== Caenorhabditis elegans hgo-1 (Homogentisate 1,2-dioxygenase) [Q9Y041] ==

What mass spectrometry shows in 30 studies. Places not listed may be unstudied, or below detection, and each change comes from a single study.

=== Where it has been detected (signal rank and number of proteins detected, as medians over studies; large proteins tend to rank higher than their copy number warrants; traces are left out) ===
* gravid adult; rank 290 of 3400 (1 study)
* whole worm; rank 210 of 1400 (1 study)
* dauer larva; rank 570 of 3100 (1 study)
* larva; rank 640 of 3300 (1 study)
* whole body; rank 860 of 4900 (10 studies, middle half 630 to 960)
* L4 larva; rank 800 of 3800 (2 studies, 750 to 850)
* whole organism; rank 930 of 4100 (6 studies, 500 to 1800)
* gonad; rank 990 of 2500 (1 study)
* whole animal; rank 1500 of 4700 (4 studies, 400 to 1800)
* adult worm; rank 1100 of 2100 (1 study)
* intestine; rank 1200 of 2100 (1 study)
* young adult; rank 2200 of 5200 (2 studies, 1600 to 2900)

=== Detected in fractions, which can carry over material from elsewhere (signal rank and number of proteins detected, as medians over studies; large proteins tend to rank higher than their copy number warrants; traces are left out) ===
* whole-animal lysate, soluble fraction; rank 700 of 4000 (1 study)
* whole animal, insoluble fraction; rank 900 of 3900 (1 study)

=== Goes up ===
* adult day 5 vs adult day 1, in single whole adult Caenorhabditis elegans worms: 2.8× (n=11)
* daf-2(e1370) vs wild type, both at day 15 of adulthood, in whole adult C. elegans worms: 1.6× (n=4)

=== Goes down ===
* adult day 10 vs adult day 5, in single whole adult Caenorhabditis elegans worms: 2× (n=10)
* ncl-1 RNAi vs control RNAi at adult day 12, in whole adult Caenorhabditis elegans worms fed E. coli HT115: 1.6× (n=5)
* 200 µg/mL silica nanoparticles vs water mock control, in whole 4-day-old adult Caenorhabditis elegans EG1285 unc-47p::GFP GABAergic reporter worms: 4.9× (n=6)
* metformin (100 mM) vs untreated, in wild-type worms, in whole wild-type Caenorhabditis elegans worms grown on E. coli: 1.7× (n=3)